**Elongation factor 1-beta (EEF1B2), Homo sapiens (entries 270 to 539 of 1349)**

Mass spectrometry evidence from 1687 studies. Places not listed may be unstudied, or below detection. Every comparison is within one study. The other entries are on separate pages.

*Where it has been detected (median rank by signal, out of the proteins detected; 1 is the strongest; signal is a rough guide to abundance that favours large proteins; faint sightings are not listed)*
- HUVEC: rank 300 of 6000 (7 studies, 200 to 1000)
- dentate gyrus: rank 270 of 4900 (1 study)
- IMR-90 cells: rank 340 of 7500 (1 study)
- MOLM-13 cells: rank 270 of 4800 (4 studies, 170 to 370)
- HFF-1 cells (Homo sapiens with Human betaherpesvirus 5): rank 280 of 5100 (1 study)
- neuroblastoma cells: rank 160 of 1600 (3 studies, 140 to 410)
- A549 cells (Homo sapiens with Severe acute respiratory syndrome coronavirus 2): rank 250 of 4100 (4 studies, 190 to 770)
- 451Lu cells: rank 250 of 4000 (1 study)
- LUHMES cells: rank 270 of 4700 (2 studies, 190 to 350)
- umbilical vein endothelial cells: rank 250 of 4100 (6 studies, 180 to 470)
- DLD-1 cells: rank 240 of 3800 (9 studies, middle half 220 to 280)
- A549 cells (Homo sapiens with Influenza A virus): rank 330 of 7100 (4 studies, 280 to 900)
- SK-N-BE(2) cells: rank 320 of 6600 (2 studies, 270 to 380)
- Huh7 cells (Homo sapiens with Dengue virus): rank 170 of 1800 (1 study)
- T24 cells: rank 270 of 4400 (4 studies, 84 to 350)
- MKN cells: rank 190 of 2200 (1 study)
- HPB-ALL cells: rank 230 of 3200 (1 study)
- THP-1 macrophages: rank 230 of 3200 (11 studies, middle half 170 to 250)
- SK-OV-3 cells: rank 240 of 3400 (6 studies, 79 to 780)
- teratoma: rank 240 of 3400 (1 study)
- RPE1 cells: rank 230 of 3000 (5 studies, 100 to 510)
- pericytes: rank 330 of 6500 (1 study)
- C3A cells: rank 240 of 3400 (1 study)
- PC-3 cells: rank 320 of 5800 (10 studies, middle half 160 to 440)
- HFFF-TERT fibroblasts (Homo sapiens with human cytomegalovirus): rank 320 of 5800 (1 study)
- HepG2 cells: rank 320 of 5800 (21 studies, middle half 190 to 470)
- Caki-1 cells: rank 200 of 2200 (3 studies, 150 to 240)
- ML-2 cells: rank 320 of 5800 (1 study)
- CD34+ bone marrow cells: rank 270 of 4100 (1 study)
- hESC-derived organoids: rank 360 of 7200 (1 study)
- colon organoids: rank 240 of 3300 (3 studies, 120 to 660)
- KM12C cells: rank 350 of 6800 (1 study)
- pancreatic islets: rank 290 of 4700 (3 studies, 70 to 320)
- OSU-CLL cells: rank 120 of 840 (1 study)
- MCF10A cells: rank 250 of 3400 (11 studies, middle half 230 to 330)
- C1R cells: rank 200 of 2200 (1 study)
- luminal progenitor cells: rank 330 of 5800 (1 study)
- PL-21 cells: rank 330 of 5700 (1 study)
- H9 embryonic stem cells: rank 290 of 4600 (1 study)
- head and neck squamous cell carcinoma tumor: rank 420 of 9200 (1 study)
- H441 cells: rank 380 of 7600 (3 studies, 320 to 420)
- SK-N-SH cells (Homo sapiens with West Nile virus): rank 250 of 3200 (1 study)
- astrocytes (Homo sapiens with Human immunodeficiency virus 1 with Severe acute respiratory syndrome coronavirus 2): rank 330 of 5600 (1 study)
- HepAD38 cells: rank 290 of 4400 (1 study)
- SH-SY5Y cells: rank 370 of 7100 (16 studies, middle half 310 to 560)
- SK-N-SH cells (Homo sapiens with Japanese encephalitis virus): rank 250 of 3200 (1 study)
- HT-1080 cells: rank 320 of 5000 (5 studies, 180 to 460)
- keratinocytes: rank 280 of 4100 (6 studies, 160 to 520)
- A431/CCKBR cells: rank 260 of 3500 (1 study)
- mature monocyte-derived dendritic cells (Homo sapiens with human herpesvirus 1): rank 270 of 3800 (1 study)
- KMS-34 cells: rank 300 of 4700 (1 study)
- MRC-5 cells (Homo sapiens with Simian adenovirus Y25 with Severe acute respiratory syndrome coronavirus 2): rank 340 of 5900 (1 study)
- MUTZ-3 cells: rank 290 of 4200 (1 study)
- Ishikawa cells: rank 330 of 5400 (2 studies, 190 to 470)
- Hs 766T cells: rank 220 of 2400 (2 studies, 170 to 270)
- HK-2 cells (Homo sapiens with Severe acute respiratory syndrome coronavirus 2): rank 300 of 4300 (1 study)
- BEAS-2B cells: rank 230 of 2500 (3 studies, 230 to 270)
- NLF cells: rank 270 of 3600 (1 study)
- CCRF-CEM cells: rank 280 of 3600 (1 study)
- MD55A3 cells: rank 400 of 7700 (1 study)
- CHLA-266 cells: rank 240 of 2700 (1 study)
- COR-L24 cells: rank 430 of 8500 (1 study)
- Calu-3 cells: rank 400 of 7400 (2 studies, 180 to 620)
- Ewing sarcoma cells: rank 400 of 7300 (1 study)
- cardiac microtissue: rank 270 of 3300 (1 study)
- MDA-MB-231-LM2 cells: rank 350 of 5600 (1 study)
- ERα-CALUX cells: rank 320 of 4700 (1 study)
- hTERT RPE-1 cells: rank 400 of 7100 (3 studies, 170 to 510)
- A1847 cells: rank 310 of 4400 (1 study)
- DKFZ-BT66 cells: rank 360 of 5700 (1 study)
- OMM2.5 cells: rank 270 of 3400 (1 study)
- EA.hy926 cells: rank 420 of 7900 (2 studies, 350 to 480)
- HFF-1 cells: rank 320 of 4700 (4 studies, 200 to 410)
- SCC61 cells: rank 270 of 3300 (1 study)
- KM12SM cells: rank 390 of 6700 (1 study)
- WM-266-4 cells: rank 240 of 2500 (1 study)
- HEK293T cells (Homo sapiens with Human immunodeficiency virus 2): rank 140 of 820 (1 study)
- lung adenocarcinoma cells: rank 360 of 5600 (3 studies, 200 to 460)
- iPSC-derived macrophages: rank 320 of 4500 (4 studies, 150 to 420)
- neuroepithelial stem cells: rank 270 of 3200 (1 study)
- U-87 MG cells: rank 340 of 5200 (4 studies, 170 to 1400)
- cardiac fibroblasts: rank 270 of 3200 (2 studies, 180 to 360)
- mesenchymal stem cells: rank 330 of 4800 (4 studies, 210 to 1600)
- telencephalic organoids: rank 370 of 5900 (1 study)
- T cells: rank 290 of 3700 (7 studies, 100 to 770)
- osteosarcoma cells: rank 400 of 7100 (1 study)
- 786-O cells: rank 210 of 1900 (2 studies, 190 to 230)
- ChiPS4 cells: rank 300 of 3900 (1 study)
- liver metastasis: rank 410 of 7000 (1 study)
- 1BR3-hTERT cells: rank 420 of 7400 (1 study)
- NCI-H292 cells: rank 220 of 2000 (1 study)
- Capan-2 cells: rank 240 of 2400 (3 studies, 170 to 390)
- ABC-1 cells: rank 280 of 3300 (1 study)
- C-33 A cells: rank 180 of 1400 (1 study)
- HBEC3-KT cells: rank 330 of 4600 (1 study)
- cancer cell lines: rank 410 of 6900 (2 studies, 280 to 530)
- LM2 cells: rank 420 of 7400 (1 study)
- HaCaT cells: rank 240 of 2300 (10 studies, middle half 180 to 370)
- parietal cortex: rank 300 of 3700 (1 study)
- SUIT-2 cells: rank 240 of 2300 (2 studies, 230 to 240)
- coronary artery smooth muscle cells: rank 300 of 3600 (2 studies, 290 to 300)
- hTERT-BJ-5ta fibroblasts: rank 240 of 2300 (1 study)
- HFFF-TERT fibroblasts (Homo sapiens with Vaccinia virus): rank 410 of 6900 (2 studies, 240 to 590)
- monocyte-derived macrophages: rank 320 of 4300 (9 studies, middle half 300 to 440)
- occipital cortex: rank 310 of 3800 (1 study)
- H4 cells: rank 360 of 5100 (1 study)
- Huh7 cells (Homo sapiens with Poliovirus): rank 210 of 1800 (1 study)
- mesangial cells: rank 410 of 6800 (1 study)
- SK-N-BE(2) cells (Homo sapiens with Human alphaherpesvirus 3): rank 370 of 5600 (1 study)
- kidney tubular epithelial cells: rank 480 of 9200 (1 study)
- SK-N-SH cells: rank 290 of 3300 (1 study)
- RERF-LC-KJ cells: rank 290 of 3300 (1 study)
- SU.86.86 cells: rank 450 of 7900 (1 study)
- SK-MEL-28 cells: rank 420 of 7000 (2 studies, 340 to 500)
- KM12 cells: rank 370 of 5500 (2 studies, 180 to 570)
- circulating osteoprogenitor cells: rank 270 of 2900 (1 study)
- induced pluripotent stem cells: rank 420 of 7000 (20 studies, middle half 270 to 850)
- astrocytes: rank 320 of 4000 (3 studies, 310 to 360)
- NBL-S cells: rank 320 of 3900 (1 study)
- HPDE cells: rank 260 of 2500 (1 study)
- MKN45 cells: rank 250 of 2400 (1 study)
- myotubes: rank 310 of 3700 (2 studies, 210 to 410)
- H4 neuroglioma cells: rank 300 of 3500 (1 study)
- PeTa cells: rank 310 of 3700 (1 study)
- iPSC-derived cardiomyocytes: rank 350 of 4600 (8 studies, middle half 240 to 410)
- A549-hACE2 cells (Homo sapiens with Severe acute respiratory syndrome coronavirus 2): rank 420 of 6700 (1 study)
- MOLT-4 cells: rank 390 of 5600 (2 studies, 320 to 450)
- colorectal tumor: rank 330 of 4000 (5 studies, 130 to 580)
- medulloblastoma: rank 460 of 7700 (2 studies)
- brown adipocytes: rank 290 of 3100 (1 study)
- KARPAS-45 cells: rank 300 of 3400 (1 study)
- esophageal epithelium: rank 260 of 2500 (1 study)
- medulloblastoma tumor: rank 480 of 8300 (1 study)
- MKL-1 cells (Homo sapiens with Merkel cell polyomavirus): rank 330 of 3900 (1 study)
- RMG-1 cells: rank 260 of 2500 (1 study)
- fibroblasts (Homo sapiens with Murine respirovirus): rank 450 of 7300 (1 study)
- glioma stem cells: rank 440 of 7000 (3 studies, 260 to 480)
- NCI-H1650 cells: rank 300 of 3300 (1 study)
- BT-474 cells: rank 410 of 5800 (4 studies, 200 to 1100)
- LX-2 cells: rank 460 of 7300 (2 studies, 130 to 780)
- placental villi: rank 300 of 3200 (1 study)
- CFPAC-1 cells: rank 250 of 2200 (2 studies, 240 to 260)
- LGG275 astrocytoma cells: rank 390 of 5300 (1 study)
- Huh7 cells (Homo sapiens with Zika virus): rank 230 of 1800 (1 study)
- CuFi-5 cells: rank 330 of 3700 (1 study)
- choroid plexus organoids: rank 430 of 6300 (1 study)
- esophagus: rank 320 of 3400 (5 studies, 230 to 860)
- HFFF-TERT fibroblasts: rank 450 of 6900 (2 studies, 270 to 640)
- fibroblasts: rank 420 of 5700 (6 studies, 270 to 500)
- brain microvascular endothelial cells: rank 380 of 4900 (5 studies, 93 to 410)
- ALL-SIL cells: rank 320 of 3300 (1 study)
- cartilage chondrocytes: rank 310 of 3100 (1 study)
- HFE145 cells: rank 270 of 2400 (1 study)
- ME-1 cells: rank 420 of 5800 (1 study)
- pancreatic stellate cells: rank 280 of 2600 (2 studies, 40 to 530)
- 2102Ep cells: rank 320 of 3200 (1 study)
- diffuse intrinsic pontine glioma cells: rank 280 of 2600 (1 study)
- pluripotent stem cells: rank 420 of 5600 (1 study)
- breast cell lines: rank 270 of 2300 (1 study)
- bronchial epithelial cells: rank 340 of 3700 (3 studies, 310 to 680)
- peripheral blood leukemia cells: rank 420 of 5600 (3 studies, 380 to 590)
- articular chondrocytes: rank 350 of 4000 (2 studies, 350 to 360)
- MOLT-16 cells: rank 330 of 3400 (1 study)
- H1688 cells: rank 260 of 2200 (1 study)
- tonsil: rank 340 of 3600 (2 studies, 250 to 430)
- WaGa cells (Homo sapiens with Merkel cell polyomavirus): rank 370 of 4200 (1 study)
- N/TERT keratinocytes: rank 390 of 4700 (1 study)
- Hep3B2.1-7 cells: rank 460 of 6600 (1 study)
- mature monocyte-derived dendritic cells (Homo sapiens with human herpesvirus 2): rank 360 of 3800 (1 study)
- PEER cells: rank 340 of 3400 (1 study)
- buccal epithelial cells: rank 120 of 440 (1 study)
- pancreatic ductal adenocarcinoma xenograft (Homo sapiens with Mus musculus): rank 310 of 2800 (1 study)
- giant cell tumor of bone cells: rank 490 of 7000 (1 study)
- MRC-5 cells: rank 340 of 3500 (3 studies, 230 to 360)
- A549-hACE2 cells: rank 480 of 6700 (1 study)
- pancreas: rank 350 of 3600 (6 studies, 170 to 400)
- pancreatic ductal adenocarcinoma cells: rank 220 of 1400 (1 study)
- HPAF-II cells: rank 300 of 2700 (3 studies, 140 to 340)
- meibomian gland carcinoma cells: rank 360 of 3800 (1 study)
- tumor: rank 460 of 6200 (1 study)
- frontal lobe: rank 320 of 3000 (1 study)
- UMRC-2 cells: rank 290 of 2400 (1 study)
- colorectal adenoma: rank 420 of 5200 (2 studies, 360 to 490)
- H292 cells: rank 240 of 1700 (1 study)
- lung microvascular endothelial cells: rank 400 of 4600 (1 study)
- tumor-associated macrophages: rank 400 of 4700 (2 studies, 190 to 620)
- motor cortex: rank 330 of 3000 (1 study)
- pancreatic tumor epithelium: rank 330 of 3200 (1 study)
- cerebral organoids: rank 450 of 5700 (8 studies, middle half 380 to 480)
- anterior lens capsule: rank 440 of 5500 (1 study)
- activated CD4+ T cells: rank 350 of 3400 (1 study)
- skin tumor: rank 350 of 3500 (2 studies, 330 to 370)
- HFE cells: rank 240 of 1700 (1 study)
- Hs68 cells: rank 200 of 1200 (1 study)
- HaCaT cells (Homo sapiens with Human alphaherpesvirus 1): rank 460 of 5800 (1 study)
- HFF-1 cells (Homo sapiens with Monkeypox virus): rank 330 of 3000 (1 study)
- intestinal organoid monolayers (Homo sapiens with microbial community): rank 480 of 6300 (1 study)
- patient-derived tumoroids: rank 490 of 6600 (1 study)
- HCC1937 cells: rank 390 of 4100 (1 study)
- anus: rank 310 of 2600 (1 study)
- NCH82 cells: rank 310 of 2600 (1 study)
- iPSC-derived retinal pigment epithelium: rank 530 of 7600 (1 study)
- Huh7 cells (Homo sapiens with MERS coronavirus): rank 510 of 6900 (1 study)
- MDA-MB-415 cells: rank 390 of 4000 (1 study)
- HMC3 cells: rank 550 of 8100 (2 studies, 460 to 640)
- iPSC-derived myoblasts: rank 470 of 5700 (1 study)
- iPSC-derived neural stem cells (Homo sapiens with Dengue virus): rank 240 of 1500 (1 study)
- granulosa cells: rank 390 of 4000 (4 studies, 94 to 480)
- iPSC-derived neural stem cells: rank 240 of 1500 (1 study)
- AML cells: rank 480 of 5800 (4 studies, 150 to 1200)
- foreskin fibroblasts: rank 340 of 3000 (3 studies, 270 to 940)
- bone marrow mesenchymal stem cells: rank 400 of 4000 (3 studies, 240 to 520)
- paraganglioma: rank 370 of 3500 (1 study)
- organotypic epidermis: rank 520 of 6700 (1 study)
- pancreatic β-like cell spheroids: rank 310 of 2400 (1 study)
- LNCaP cells: rank 450 of 5000 (8 studies, middle half 290 to 600)
- induced neurons: rank 490 of 5900 (5 studies, 120 to 1100)
- glioblastoma tumor: rank 360 of 3100 (1 study)
- HFFF-TERT fibroblasts (Homo sapiens with Human betaherpesvirus 5): rank 540 of 7000 (2 studies, 510 to 560)
- MO3.13 cells: rank 280 of 1800 (4 studies, 160 to 570)
- HepaRG cells: rank 300 of 2200 (3 studies, 140 to 320)
- SF188 cells: rank 340 of 2800 (1 study)
- Tig120 fibroblasts: rank 380 of 3500 (1 study)
- SiHa cells: rank 240 of 1400 (1 study)
- bone marrow stromal cells: rank 340 of 2800 (2 studies, 210 to 480)
- myoblasts: rank 380 of 3400 (1 study)
- dorsolateral prefrontal cortex: rank 350 of 2800 (1 study)
- Caki-2 cells: rank 300 of 2100 (2 studies, 280 to 320)
- CD8+ CAR-T cells: rank 530 of 6400 (1 study)
- prostate: rank 450 of 4700 (2 studies, 440 to 470)
- jejunal mucosa: rank 530 of 6400 (1 study)
- GAMG cells: rank 550 of 7000 (2 studies, 490 to 620)
- lung tumor: rank 460 of 4700 (5 studies, 370 to 810)
- Huh1 cells: rank 510 of 5900 (2 studies, 130 to 890)
- P12-ICHIKAWA cells: rank 380 of 3300 (1 study)
- temporal lobe: rank 410 of 3800 (1 study)
- kidney tubules: rank 470 of 5000 (1 study)
- cortical neurons: rank 310 of 2200 (1 study)
- ovarian clear cell carcinoma cells: rank 520 of 6100 (1 study)
- melanoma: rank 580 of 7300 (3 studies, 120 to 1500)
- NUGC-4 cells: rank 320 of 2300 (1 study)
- MCF7-TR cells: rank 240 of 1300 (1 study)
- jejunal enterocytes: rank 530 of 6200 (1 study)
- bile duct: rank 360 of 2800 (2 studies, 350 to 360)
- iPSC-derived cardiac cells: rank 560 of 6800 (1 study)
- T47D cells: rank 440 of 4300 (8 studies, middle half 240 to 620)
- NCI-H929 cells: rank 630 of 8500 (1 study)
- HSC-6 cells: rank 390 of 3200 (1 study)
- GP2d cells: rank 540 of 6200 (1 study)
- rectal cancer: rank 440 of 4000 (1 study)
- pancreatic tumor: rank 490 of 5100 (4 studies, 170 to 850)
- placenta: rank 280 of 1600 (3 studies, 230 to 300)
- LN-18 cells: rank 330 of 2300 (1 study)
- ovarian tumor: rank 600 of 7300 (3 studies, 110 to 610)
- NCI-H1568 cells: rank 590 of 7200 (1 study)
- vertebra: rank 530 of 5700 (1 study)
- differentiated neural progenitor cells: rank 540 of 5900 (1 study)
- cervical squamous cell carcinoma cells: rank 560 of 6300 (1 study)
- VL-17A cells: rank 550 of 6100 (1 study)
- BT-20 cells: rank 550 of 6000 (2 studies, 300 to 790)
- bone marrow plasma cells: rank 500 of 4900 (2 studies, 340 to 660)
- gingiva: rank 270 of 1400 (1 study)
- MEL202 R625G-DEG cells: rank 630 of 7900 (1 study)
- hippocampus: rank 450 of 4100 (3 studies, 350 to 990)
- cultured adipocytes: rank 550 of 6000 (1 study)
- SK-MEL-239 cells: rank 480 of 4700 (1 study)
- MDA-MB-468 cells: rank 530 of 5600 (5 studies, 270 to 970)
- Expi293F cells: rank 410 of 3400 (1 study)
- HEK293T cells (Homo sapiens with Human immunodeficiency virus 1): rank 200 of 800 (1 study)
- pancreatic stroma: rank 320 of 2000 (1 study)